LOC100800904 – ATP citrate synthase in Glycine max [K7LBM2]

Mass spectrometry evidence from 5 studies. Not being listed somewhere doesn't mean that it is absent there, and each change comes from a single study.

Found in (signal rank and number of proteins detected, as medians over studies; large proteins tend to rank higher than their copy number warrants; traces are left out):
• alternative protein food  #420 of 4300 (1 study)
• seed  #720 of 3500 (1 study)
• root  #1600 of 5500 (1 study)
• radicle  #1900 of 3100 (1 study)
• leaf  #2900 of 7200 (1 study)